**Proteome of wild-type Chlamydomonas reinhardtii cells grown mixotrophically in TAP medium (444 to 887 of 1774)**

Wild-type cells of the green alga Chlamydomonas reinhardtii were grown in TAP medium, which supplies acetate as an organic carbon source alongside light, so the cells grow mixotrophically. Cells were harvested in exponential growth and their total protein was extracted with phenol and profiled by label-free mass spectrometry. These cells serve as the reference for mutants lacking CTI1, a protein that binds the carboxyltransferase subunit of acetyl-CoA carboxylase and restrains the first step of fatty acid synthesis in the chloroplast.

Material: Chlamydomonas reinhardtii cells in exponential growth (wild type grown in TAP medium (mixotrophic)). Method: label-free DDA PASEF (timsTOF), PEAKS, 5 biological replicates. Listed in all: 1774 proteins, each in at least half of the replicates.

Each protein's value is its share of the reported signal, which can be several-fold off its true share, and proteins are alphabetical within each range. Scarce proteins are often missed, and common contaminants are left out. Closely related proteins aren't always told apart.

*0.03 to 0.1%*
- ARL3 – ADP-ribosylation factor-like protein 3
- CHLRE_01g000350v5 – FAD-binding FR-type domain-containing protein
- CHLRE_01g001100v5 – Uncharacterized protein
- CHLRE_01g006950v5 – Fructose-bisphosphate aldolase
- CHLRE_01g023350v5 – Peptidase M3A/M3B catalytic domain-containing protein
- CHLRE_01g044600v5 – SMP-LTD domain-containing protein
- CHLRE_01g047800v5 – Uncharacterized protein
- CHLRE_02g077100v5 – Glutamate--cysteine ligase
- CHLRE_02g077300v5 – rRNA 2'-O-methyltransferase fibrillarin
- CHLRE_02g088000v5 – Prohibitin
- CHLRE_02g088600v5 – ATP citrate synthase
- CHLRE_02g089100v5 – Coatomer subunit delta
- CHLRE_02g099150v5 – Uncharacterized protein
- CHLRE_02g118500v5 – Coatomer subunit beta'
- CHLRE_03g144967v5 – AAA+ ATPase domain-containing protein
- CHLRE_03g146167v5 – Uncharacterized protein
- CHLRE_03g150300v5 – EF-hand domain-containing protein
- CHLRE_03g156750v5 – T-complex protein 1 subunit epsilon
- CHLRE_03g158750v5 – RNA helicase
- CHLRE_03g160500v5 – Lysine--tRNA ligase
- CHLRE_03g168450v5 – CCT-theta
- CHLRE_03g168700v5 – Phosphoglycolate phosphatase
- CHLRE_03g173350v5 – CR074 protein
- CHLRE_03g176250v5 – V-type proton ATPase subunit
- CHLRE_03g177200v5 – RRM domain-containing protein
- CHLRE_03g178450v5 – Protein groES
- CHLRE_03g189950v5 – STI1 domain-containing protein
- CHLRE_03g193950v5 – Ferredoxin-thioredoxin reductase catalytic chain, chloroplastic
- CHLRE_03g198850v5 – PsbP C-terminal domain-containing protein
- CHLRE_03g198950v5 – PsbP C-terminal domain-containing protein
- CHLRE_03g199535v5 – Low molecular mass early light-induced protein
- CHLRE_03g199900v5 – eIF-4F 25 kDa subunit
- CHLRE_03g200250v5 – Uncharacterized protein
- CHLRE_04g213250v5 – Uncharacterized protein
- CHLRE_04g229700v5 – UTP--glucose-1-phosphate uridylyltransferase
- CHLRE_05g232150v5 – Glutamate dehydrogenase
- CHLRE_05g233950v5 – Cyanobacterial aminoacyl-tRNA synthetase CAAD domain-containing protein
- CHLRE_05g242300v5 – Eukaryotic translation initiation factor 3 subunit 7
- CHLRE_06g251400v5 – Uncharacterized protein
- CHLRE_06g258733v5 – 2-isopropylmalate synthase
- CHLRE_06g261800v5 – Uncharacterized protein
- CHLRE_06g264300v5 – 30S ribosomal protein S15
- CHLRE_06g264350v5 – Uncharacterized protein
- CHLRE_06g272850v5 – Uncharacterized protein
- CHLRE_06g273300v5 – threonine--tRNA ligase
- CHLRE_06g275050v5 – folate gamma-glutamyl hydrolase
- CHLRE_06g275100v5 – RRM domain-containing protein
- CHLRE_06g278185v5 – UDP-glucose 6-dehydrogenase
- CHLRE_06g284900v5 – Peptidyl-prolyl cis-trans isomerase
- CHLRE_06g285401v5 – Uncharacterized protein
- CHLRE_07g319300v5 – Uncharacterized protein
- CHLRE_07g339700v5 – Uncharacterized protein
- CHLRE_07g349350v5 – Uncharacterized protein
- CHLRE_07g357350v5 – Nitrogen regulatory protein PII
- CHLRE_08g362900v5 – PsbP C-terminal domain-containing protein
- CHLRE_08g364800v5 – phosphoribosylformylglycinamidine synthase
- CHLRE_08g365692v5 – Uncharacterized protein
- CHLRE_08g378050v5 – Mitochondrial NADH:ubiquinone oxidoreductase 16 kDa subunit
- CHLRE_09g386735v5 – Acetyltransferase component of pyruvate dehydrogenase complex
- CHLRE_09g391023v5 – Serine/threonine-protein phosphatase
- CHLRE_09g391097v5 – Large ribosomal subunit protein eL24-related N-terminal domain-containing protein
- CHLRE_09g393358v5 – Hyaluronan/mRNA-binding protein domain-containing protein
- CHLRE_09g394547v5 – CBM20 domain-containing protein
- CHLRE_09g396252v5 – glutathione-disulfide reductase
- CHLRE_09g396400v5 – Bi-ubiquitin
- CHLRE_09g401515v5 – FAD-binding FR-type domain-containing protein
- CHLRE_09g402775v5 – SPX domain-containing protein
- CHLRE_09g405050v5 – Uncharacterized protein
- CHLRE_09g405850v5 – NADH dehydrogenase subunit 7
- CHLRE_09g406600v5 – Uncharacterized protein
- CHLRE_09g409100v5 – Uroporphyrinogen-III synthase
- CHLRE_09g415800v5 – MI domain-containing protein
- CHLRE_10g418100v5 – Proteasome subunit alpha type
- CHLRE_10g422300v5 – thioredoxin-dependent peroxiredoxin
- CHLRE_10g423300v5 – Peptidase S9 prolyl oligopeptidase catalytic domain-containing protein
- CHLRE_10g424450v5 – Uncharacterized protein
- CHLRE_10g439150v5 – AAA+ ATPase domain-containing protein
- CHLRE_10g439850v5 – Transmembrane 9 superfamily member
- CHLRE_10g440450v5 – Photosystem II reaction center Psb28 protein
- CHLRE_10g441400v5 – Nop domain-containing protein
- CHLRE_10g447100v5 – Mitochondrial glycoprotein
- CHLRE_10g465550v5 – Clp R domain-containing protein
- CHLRE_11g467578v5 – Ribosomal eL28/Mak16 domain-containing protein
- CHLRE_11g468750v5 – DUF1499 domain-containing protein
- CHLRE_11g478800v5 – Uncharacterized protein
- CHLRE_12g484000v5 – CoA carboxyltransferase N-terminal domain-containing protein
- CHLRE_12g486100v5 – ATP-dependent Clp protease proteolytic subunit
- CHLRE_12g489700v5 – ornithine carbamoyltransferase
- CHLRE_12g490000v5 – S1 motif domain-containing protein
- CHLRE_12g500950v5 – ATP-dependent Clp protease proteolytic subunit
- CHLRE_12g514750v5 – Citrate synthase
- CHLRE_12g534700v5 – peptidylprolyl isomerase
- CHLRE_12g537450v5 – Uncharacterized protein
- CHLRE_12g542350v5 – UspA domain-containing protein
- CHLRE_12g558100v5 – Protein arginine N-methyltransferase domain-containing protein
- CHLRE_12g560300v5 – RRM domain-containing protein
- CHLRE_13g564250v5 – Eukaryotic translation initiation factor 3 subunit A
- CHLRE_13g566000v5 – Formate--tetrahydrofolate ligase
- CHLRE_13g581650v5 – Uncharacterized protein
- CHLRE_13g589450v5 – VWFA domain-containing protein
- CHLRE_14g612450v5 – Large ribosomal subunit protein uL15/eL18 domain-containing protein
- CHLRE_14g617826v5 – Mitochondrial NADH:ubiquinone oxidoreductase 23 kDa subunit
- CHLRE_14g632775v5 – PCI domain-containing protein
- CHLRE_15g635067v5 – PBP domain-containing protein
- CHLRE_15g636050v5 – TPM domain-containing protein
- CHLRE_16g661050v5 – Uncharacterized protein
- CHLRE_16g662702v5 – RRM domain-containing protein
- CHLRE_16g677026v5 – Pyruvate dehydrogenase E1 component subunit beta
- CHLRE_16g677450v5 – glucose-6-phosphate 1-epimerase
- CHLRE_16g677500v5 – Adenylyl-sulfate kinase
- CHLRE_16g680454v5 – Uncharacterized protein
- CHLRE_16g688550v5 – Uncharacterized protein
- CHLRE_17g705400v5 – Proteasome subunit alpha type
- CHLRE_17g712100v5 – monodehydroascorbate reductase (NADH)
- CHLRE_17g726750v5 – Phospho-2-dehydro-3-deoxyheptonate aldolase
- CHLRE_17g734450v5 – Uncharacterized protein
- CHLRE_17g734900v5 – Carboxypeptidase
- CHLRE_17g746597v5 – Carboxypeptidase
- CHLRE_17g746997v5 – alcohol dehydrogenase
- CHLRE_43g760497v5 – Clp R domain-containing protein
- CHLRE_48g761197v5 – Large ribosomal subunit protein uL3c
- Cre02.g082500.t1.1
- Cre02.g085450.t1.2
- Cre09.g415850.t1.2
- Cre16.g676150.t1.2
- Cre17.g734612.t1.1
- PSBR – Photosystem II protein PSBR, chloroplastic
- YPTC1 – GTP-binding protein YPTC1

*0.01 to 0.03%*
- CHLRE_01g001750v5 – peptidylprolyl isomerase
- CHLRE_01g004450v5 – Uncharacterized protein
- CHLRE_01g004950v5 – DJ-1/PfpI domain-containing protein
- CHLRE_01g007700v5 – Cytosol aminopeptidase domain-containing protein
- CHLRE_01g011300v5 – Carboxypeptidase
- CHLRE_01g011500v5 – MPN domain-containing protein
- CHLRE_01g014350v5 – Glutaredoxin-dependent peroxiredoxin
- CHLRE_01g016300v5 – EF-hand domain-containing protein
- CHLRE_01g016900v5 – Uncharacterized protein
- CHLRE_01g021251v5 – argininosuccinate lyase
- CHLRE_01g021600v5 – RNA helicase
- CHLRE_01g026550v5 – T-complex protein 1 subunit eta
- CHLRE_01g029750v5 – adenylate kinase
- CHLRE_01g032650v5 – Transaldolase
- CHLRE_01g035350v5 – enoyl-[acyl-carrier-protein] reductase
- CHLRE_01g038850v5 – Uncharacterized protein
- CHLRE_01g048950v5 – Uridine 5'-monophosphate synthase
- CHLRE_01g050100v5 – diaminopimelate decarboxylase
- CHLRE_01g050550v5 – Iron-binding zinc finger CDGSH type domain-containing protein
- CHLRE_01g050850v5 – Serine/threonine-protein phosphatase
- CHLRE_01g052100v5 – Large ribosomal subunit protein uL18c
- CHLRE_02g075700v5 – Ribosomal protein L19
- CHLRE_02g079550v5 – Dynamin-related GTPase
- CHLRE_02g082250v5 – Homoserine kinase
- CHLRE_02g085900v5 – Inositol-1-monophosphatase
- CHLRE_02g087950v5 – methionine--tRNA ligase
- CHLRE_02g092400v5 – NTF2 domain-containing protein
- CHLRE_02g094100v5 – Thioredoxin domain-containing protein
- CHLRE_02g097650v5 – Uncharacterized protein
- CHLRE_02g098450v5 – Elongation factor Tu, chloroplastic
- CHLRE_02g103550v5 – Uncharacterized protein
- CHLRE_02g110350v5 – C2 domain-containing protein
- CHLRE_02g112150v5 – Phospholipase B-like
- CHLRE_02g116500v5 – Carboxypeptidase
- CHLRE_02g118900v5 – Metal-dependent protein hydrolase
- CHLRE_02g141100v5 – Uncharacterized protein
- CHLRE_02g142146v5 – NmrA-like domain-containing protein
- CHLRE_02g142351v5 – Thioredoxin domain-containing protein
- CHLRE_02g142800v5 – Uncharacterized protein
- CHLRE_02g143000v5 – Glycerol-3-phosphate acyltransferase, chloroplastic
- CHLRE_02g143307v5 – Clp ATPase C-terminal domain-containing protein
- CHLRE_02g146250v5 – cysteine desulfurase
- CHLRE_03g143887v5 – arginine--tRNA ligase
- CHLRE_03g144627v5 – plant cystathionine gamma-synthase
- CHLRE_03g145507v5 – Uncharacterized protein
- CHLRE_03g145967v5 – tRNA-binding domain-containing protein
- CHLRE_03g146527v5 – glutamate-5-semialdehyde dehydrogenase
- CHLRE_03g152150v5 – C2H2-type domain-containing protein
- CHLRE_03g154550v5 – Pyrroline-5-carboxylate reductase
- CHLRE_03g156050v5 – Ribosome-recycling factor, chloroplastic
- CHLRE_03g156250v5 – Ysc84 actin-binding domain-containing protein
- CHLRE_03g157700v5 – Uncharacterized protein
- CHLRE_03g162800v5 – Membrane protein
- CHLRE_03g165700v5 – pyruvate decarboxylase
- CHLRE_03g172950v5 – Uncharacterized protein
- CHLRE_03g175200v5 – Bacterial surface antigen (D15) domain-containing protein
- CHLRE_03g178250v5 – NADH:ubiquinone oxidoreductase 13 kD-like subunit
- CHLRE_03g181200v5 – methylcrotonoyl-CoA carboxylase
- CHLRE_03g181500v5 – 4-alpha-glucanotransferase
- CHLRE_03g183100v5 – Uncharacterized protein
- CHLRE_03g189300v5 – Plastid lipid-associated protein/fibrillin conserved domain-containing protein
- CHLRE_03g199647v5 – RNA helicase
- CHLRE_03g199759v5 – Uncharacterized protein
- CHLRE_03g207713v5 – isoamylase
- CHLRE_03g213537v5 – Nascent polypeptide-associated complex subunit beta
- CHLRE_04g215850v5 – Importin subunit alpha
- CHLRE_04g216600v5 – AAA+ ATPase domain-containing protein
- CHLRE_04g216950v5 – beta-ketoacyl-[acyl-carrier-protein] synthase III
- CHLRE_04g217550v5 – Eukaryotic translation initiation factor 3 subunit C
- CHLRE_04g218150v5 – protein-serine/threonine phosphatase
- CHLRE_05g232200v5 – NADH:ubiquinone reductase (non-electrogenic)
- CHLRE_05g234638v5 – amidophosphoribosyltransferase
- CHLRE_05g234639v5 – T-complex protein 1 subunit delta
- CHLRE_05g237400v5 – diaminopimelate epimerase
- CHLRE_05g242400v5 – Uncharacterized protein
- CHLRE_05g246800v5 – GUN4-like domain-containing protein
- CHLRE_05g247851v5 – Granulins domain-containing protein
- CHLRE_06g250250v5 – V-type proton ATPase subunit C
- CHLRE_06g254400v5 – fumarate hydratase
- CHLRE_06g255100v5 – Uncharacterized protein
- CHLRE_06g259100v5 – Uncharacterized protein
- CHLRE_06g259150v5 – Elongation factor Tu
- CHLRE_06g259450v5 – Uncharacterized protein
- CHLRE_06g259850v5 – Uncharacterized protein
- CHLRE_06g262100v5 – glutathione-disulfide reductase
- CHLRE_06g264200v5 – Succinate dehydrogenase [ubiquinone] iron-sulfur subunit, mitochondrial
- CHLRE_06g265800v5 – Large ribosomal subunit protein bL28c
- CHLRE_06g266700v5 – Histone H2A
- CHLRE_06g267500v5 – Proteasome subunit beta type-3
- CHLRE_06g268750v5 – Malic enzyme
- CHLRE_06g269450v5 – Eukaryotic translation initiation factor 3 subunit G
- CHLRE_06g273000v5 – Uncharacterized protein
- CHLRE_06g274650v5 – NAD(P)-binding domain-containing protein
- CHLRE_06g275650v5 – Uncharacterized protein
- CHLRE_06g278098v5 – Uncharacterized protein
- CHLRE_06g278125v5 – Uncharacterized protein
- CHLRE_06g278148v5 – 2-hydroxy-3-oxopropionate reductase
- CHLRE_06g278188v5 – NADH dehydrogenase [ubiquinone] 1 beta subcomplex subunit 7
- CHLRE_06g278239v5 – RRM domain-containing protein
- CHLRE_06g278256v5 – Uncharacterized protein
- CHLRE_06g278750v5 – Uncharacterized protein
- CHLRE_06g279150v5 – aspartate--tRNA ligase
- CHLRE_06g280950v5 – Pyruvate kinase
- CHLRE_06g284250v5 – Chlorophyll a-b binding protein, chloroplastic
- CHLRE_06g284750v5 – Tr-type G domain-containing protein
- CHLRE_06g288500v5 – Nucleotide-diphospho-sugar transferase domain-containing protein
- CHLRE_06g293150v5 – Phosphoglycerate mutase
- CHLRE_06g293582v5 – Leucine--tRNA ligase
- CHLRE_06g295400v5 – Mitochondrial carrier protein
- CHLRE_06g306601v5 – anthranilate synthase
- CHLRE_06g306850v5 – RNA helicase
- CHLRE_07g325734v5 – Nucleoside diphosphate kinase
- CHLRE_07g327350v5 – Calcium/calmodulin-dependent protein kinase II association-domain domain-containing protein
- CHLRE_07g328150v5 – protein disulfide-isomerase
- CHLRE_07g328200v5 – PsbP C-terminal domain-containing protein
- CHLRE_07g331500v5 – ATP-dependent Clp protease proteolytic subunit
- CHLRE_07g332300v5 – Uncharacterized protein
- CHLRE_07g339050v5 – Uncharacterized protein
- CHLRE_07g341550v5 – Uncharacterized protein
- CHLRE_07g347150v5 – Uncharacterized protein
- CHLRE_07g356400v5 – GMP phosphodiesterase delta subunit domain-containing protein
- CHLRE_08g360950v5 – Uncharacterized protein
- CHLRE_08g365632v5 – PPM-type phosphatase domain-containing protein
- CHLRE_08g366400v5 – Ubiquitin receptor RAD23
- CHLRE_08g370650v5 – Glucosamine/galactosamine-6-phosphate isomerase domain-containing protein
- CHLRE_08g371450v5 – Coatomer subunit zeta
- CHLRE_08g379200v5 – Uncharacterized protein
- CHLRE_08g384750v5 – Alpha-amylase
- CHLRE_08g385200v5 – Small nuclear ribonucleoprotein E
- CHLRE_09g386758v5 – Acetolactate synthase
- CHLRE_09g388750v5 – SAC domain-containing protein
- CHLRE_09g391949v5 – Splicing factor U2af large subunit
- CHLRE_09g392500v5 – BAR domain-containing protein
- CHLRE_09g393765v5 – LysM domain-containing protein
- CHLRE_09g394450v5 – RanBD1 domain-containing protein
- CHLRE_09g394550v5 – ribose-phosphate diphosphokinase
- CHLRE_09g396100v5 – Pherophorin domain-containing protein
- CHLRE_09g396650v5 – Phosphate acetyltransferase
- CHLRE_09g397200v5 – Uncharacterized protein
- CHLRE_09g402500v5 – V-type proton ATPase subunit a
- CHLRE_09g406050v5 – CTP synthase
- CHLRE_09g408200v5 – Uncharacterized protein
- CHLRE_09g410600v5 – protein-serine/threonine phosphatase
- CHLRE_09g410650v5 – ATP phosphoribosyltransferase
- CHLRE_09g411200v5 – Uncharacterized protein
- CHLRE_09g414050v5 – RuvB-like helicase
- CHLRE_09g414200v5 – Uncharacterized protein
- CHLRE_09g416800v5 – Uncharacterized protein
- CHLRE_09g416850v5 – Rhodanese domain-containing protein
- CHLRE_10g421700v5 – Glycerol-3-phosphate dehydrogenase [NAD(+)]
- CHLRE_10g423250v5 – Malate dehydrogenase
- CHLRE_10g428200v5 – Uncharacterized protein
- CHLRE_10g436500v5 – Survival protein SurE-like phosphatase/nucleotidase domain-containing protein
- CHLRE_10g439100v5 – T-complex protein 1 subunit alpha
- CHLRE_10g449550v5 – Glutaredoxin-dependent peroxiredoxin
- CHLRE_10g450400v5 – NADH:ubiquinone oxidoreductase 24 kD subunit
- CHLRE_10g452450v5 – Uncharacterized protein
- CHLRE_10g453450v5 – Small nuclear ribonucleoprotein Sm D2
- CHLRE_10g455300v5 – Small nuclear ribonucleoprotein Sm D3
- CHLRE_10g456000v5 – NAD(P)H dehydrogenase (quinone)
- CHLRE_10g457700v5 – Protein kinase domain-containing protein
- CHLRE_10g458550v5 – CR084 protein
- CHLRE_10g459250v5 – Uncharacterized protein
- CHLRE_10g461250v5 – Vesicle-fusing ATPase
- CHLRE_11g467535v5 – Uncharacterized protein
- CHLRE_11g467547v5 – glutamate--tRNA ligase
- CHLRE_11g467617v5 – Uncharacterized protein
- CHLRE_11g467668v5 – NADH dehydrogenase [ubiquinone] 1 beta subcomplex subunit 9
- CHLRE_11g467700v5 – Uroporphyrinogen decarboxylase
- CHLRE_11g467767v5 – NADH dehydrogenase [ubiquinone] 1 alpha subcomplex subunit 12
- CHLRE_11g468300v5 – Uncharacterized protein
- CHLRE_11g468950v5 – Complex III subunit 9
- CHLRE_11g478156v5 – Beta-adaptin appendage C-terminal subdomain domain-containing protein
- CHLRE_11g479500v5 – Large ribosomal subunit protein uL4c
- CHLRE_12g488850v5 – Clathrin adaptor alpha/beta/gamma-adaptin appendage Ig-like subdomain domain-containing protein
- CHLRE_12g489153v5 – 60S ribosomal protein L31
- CHLRE_12g490500v5 – Uncharacterized protein
- CHLRE_12g492300v5 – NADH:ubiquinone oxidoreductase subunit 10
- CHLRE_12g493250v5 – cGMP-dependent protein kinase
- CHLRE_12g493950v5 – Uncharacterized protein
- CHLRE_12g494350v5 – Transmembrane 9 superfamily member
- CHLRE_12g495650v5 – Guanine nucleotide-binding protein subunit beta-like protein
- CHLRE_12g496750v5 – NADH:ubiquinone oxidoreductase subunit 8
- CHLRE_12g498100v5 – Eukaryotic translation initiation factor 3 subunit E
- CHLRE_12g498500v5 – PDZ domain-containing protein
- CHLRE_12g498550v5 – Magnesium-protoporphyrin IX methyltransferase C-terminal domain-containing protein
- CHLRE_12g501200v5 – SKP1-like protein
- CHLRE_12g503550v5 – 2-C-methyl-D-erythritol 2,4-cyclodiphosphate synthase
- CHLRE_12g507400v5 – Long-chain-fatty-acid--CoA ligase
- CHLRE_12g508500v5 – Peptidase M20 dimerisation domain-containing protein
- CHLRE_12g508900v5 – Mitogen-activated protein kinase
- CHLRE_12g510050v5 – magnesium-protoporphyrin IX monomethyl ester (oxidative) cyclase
- CHLRE_12g510450v5 – 40S ribosomal protein S28
- CHLRE_12g511200v5 – NADH dehydrogenase [ubiquinone] iron-sulfur protein 5
- CHLRE_12g511850v5 – Protein kinase domain-containing protein
- CHLRE_12g513750v5 – Glutaredoxin domain-containing protein
- CHLRE_12g515650v5 – Eukaryotic translation initiation factor 3 subunit K
- CHLRE_12g516450v5 – Uncharacterized protein
- CHLRE_12g517400v5 – Uncharacterized protein
- CHLRE_12g520600v5 – Uncharacterized protein
- CHLRE_12g522450v5 – Uncharacterized protein
- CHLRE_12g530650v5 – Glutamine synthetase
- CHLRE_12g531550v5 – Eukaryotic translation initiation factor 2 subunit beta
- CHLRE_12g531900v5 – Flavodoxin-like domain-containing protein
- CHLRE_12g532100v5 – Uncharacterized protein
- CHLRE_12g534450v5 – Uncharacterized protein
- CHLRE_12g534600v5 – Uncharacterized protein
- CHLRE_12g537581v5 – MGS-like domain-containing protein
- CHLRE_12g541800v5 – Prolyl endopeptidase
- CHLRE_12g542850v5 – Acireductone dioxygenase
- CHLRE_12g546050v5 – 1-deoxy-D-xylulose-5-phosphate reductoisomerase
- CHLRE_12g549852v5 – Uncharacterized protein
- CHLRE_12g550400v5 – Uncharacterized protein
- CHLRE_12g551900v5 – Uncharacterized protein
- CHLRE_12g555250v5 – NADH:ubiquinone oxidoreductase B14 subunit
- CHLRE_12g555550v5 – Gelsolin-like domain-containing protein
- CHLRE_12g557600v5 – adenylate kinase
- CHLRE_13g562150v5 – Obg-like ATPase 1
- CHLRE_13g565450v5 – Adenylosuccinate lyase
- CHLRE_13g566700v5 – RRM domain-containing protein
- CHLRE_13g567850v5 – H/ACA ribonucleoprotein complex subunit
- CHLRE_13g573250v5 – Uncharacterized protein
- CHLRE_13g577850v5 – Uncharacterized protein
- CHLRE_13g578750v5 – dihydropyrimidine dehydrogenase (NADP(+))
- CHLRE_13g586450v5 – N-acetyltransferase domain-containing protein
- CHLRE_13g586916v5 – Uncharacterized protein
- CHLRE_13g587050v5 – Eukaryotic release factor 1
- CHLRE_13g592450v5 – Coatomer subunit epsilon
- CHLRE_13g603225v5 – AAA+ ATPase domain-containing protein
- CHLRE_13g603900v5 – phenylalanine--tRNA ligase
- CHLRE_13g605650v5 – Aldehyde dehydrogenase domain-containing protein
- CHLRE_14g614900v5 – glutamine--tRNA ligase
- CHLRE_14g619100v5 – ATP-dependent Clp protease proteolytic subunit
- CHLRE_14g619550v5 – Proteasome subunit alpha type-3
- CHLRE_14g621450v5 – Large ribosomal subunit protein uL18 C-terminal eukaryotes domain-containing protein
- CHLRE_14g624201v5 – Thioredoxin domain-containing protein
- CHLRE_14g625750v5 – Uncharacterized protein
- CHLRE_14g630400v5 – NADP-dependent oxidoreductase domain-containing protein
- CHLRE_14g630859v5 – 3-hydroxyisobutyrate dehydrogenase
- CHLRE_14g633750v5 – TOG domain-containing protein
- CHLRE_15g638400v5 – UspA domain-containing protein
- CHLRE_15g643550v5 – pyridoxal 5'-phosphate synthase (glutamine hydrolyzing)
- CHLRE_16g651923v5 – prolycopene isomerase
- CHLRE_16g652550v5 – KOW domain-containing protein
- CHLRE_16g654500v5 – Eukaryotic translation initiation factor 3 subunit F
- CHLRE_16g655150v5 – Uncharacterized protein
- CHLRE_16g657550v5 – Uncharacterized protein
- CHLRE_16g664600v5 – NADH dehydrogenase [ubiquinone] 1 alpha subcomplex subunit 13
- CHLRE_16g665364v5 – Gliding motility related CaM kinase
- CHLRE_16g666050v5 – Saccharopine dehydrogenase NADP binding domain-containing protein
- CHLRE_16g668600v5 – PDZ domain-containing protein
- CHLRE_16g672750v5 – K Homology domain-containing protein
- CHLRE_16g672800v5 – mannose-1-phosphate guanylyltransferase
- CHLRE_16g676197v5 – 26S proteasome non-ATPase regulatory subunit 2 homolog
- CHLRE_16g676314v5 – Eukaryotic translation initiation factor 3 subunit H
- CHLRE_16g682300v5 – 40S ribosomal protein S26
- CHLRE_16g682725v5 – Uncharacterized protein
- CHLRE_16g685573v5 – Uncharacterized protein
- CHLRE_16g687300v5 – Uncharacterized protein
- CHLRE_16g687350v5 – Acyl-coenzyme A oxidase
- CHLRE_16g691000v5 – Elongation factor P
- CHLRE_16g691450v5 – Uncharacterized protein
- CHLRE_16g691800v5 – Flavodoxin-like domain-containing protein
- CHLRE_16g692901v5 – CobW C-terminal domain-containing protein
- CHLRE_16g694850v5 – Arginine biosynthesis bifunctional protein ArgJ, chloroplastic
- CHLRE_16g695050v5 – Uncharacterized protein
- CHLRE_16g695100v5 – Acyl-CoA oxidase
- CHLRE_17g701500v5 – DnaJ-like protein
- CHLRE_17g701700v5 – Uncharacterized protein
- CHLRE_17g706600v5 – Uncharacterized protein
- CHLRE_17g707900v5 – Uncharacterized protein
- CHLRE_17g708300v5 – PCI domain-containing protein
- CHLRE_17g710150v5 – AAA+ ATPase domain-containing protein
- CHLRE_17g713350v5 – Uncharacterized protein
- CHLRE_17g715750v5 – Uncharacterized protein
- CHLRE_17g719900v5 – CBM20 domain-containing protein
- CHLRE_17g723650v5 – acetyl-CoA C-acyltransferase
- CHLRE_17g724350v5 – Proteasome subunit alpha type
- CHLRE_17g725350v5 – Glucosidase 2 subunit beta
- CHLRE_17g726850v5 – TROVE domain-containing protein
- CHLRE_17g728800v5 – Isopropylmalate dehydrogenase-like domain-containing protein
- CHLRE_17g734400v5 – Cullin family profile domain-containing protein
- CHLRE_17g737250v5 – Elongation factor Tu, chloroplastic
- CHLRE_17g741200v5 – Microtubule-associated protein EB1
- CHLRE_17g741450v5 – Uncharacterized protein
- CHLRE_17g742200v5 – Regulator of chromosome condensation
- CHLRE_17g742300v5 – glutathione transferase
- CHLRE_18g749497v5 – phosphoribosylamine--glycine ligase
- CHLRE_19g750847v5 – Band 7 domain-containing protein
- CHLRE_26g756797v5 – Proteasome subunit beta
- Cre01.g049950.t1.1
- Cre02.g073550.t1.2
- Cre02.g076900.t1.1
- Cre02.g080650.t1.2
- Cre04.g222750.t1.1
- Cre05.g248500.t1.2
- Cre06.g251500.t1.2
- Cre06.g252650.t1.2
- Cre06.g268600.t1.2
- Cre07.g356350.t1.1
- Cre07.g357200.t1.2
- Cre09.g394750.t1.2
- Cre10.g439400.t1.1
- Cre12.g507650.t2.1
- Cre12.g546550.t1.1
- Cre13.g585150.t1.2
- Cre16.g656400.t1.2
- Cre16.g691850.t1.2
- ERY2 – Large ribosomal subunit protein uL22c
- PORA – Protochlorophyllide reductase, chloroplastic
- Ppc1 – Phosphoenolpyruvate carboxylase 1
- Q39580 – Dynein 8 kDa light chain, flagellar outer arm
- Q39618 – SF-assemblin
- TRXH – Thioredoxin H-type
- YPTC5 – GTP-binding protein YPTC5
- YPTC6 – Ras-related protein YPTC6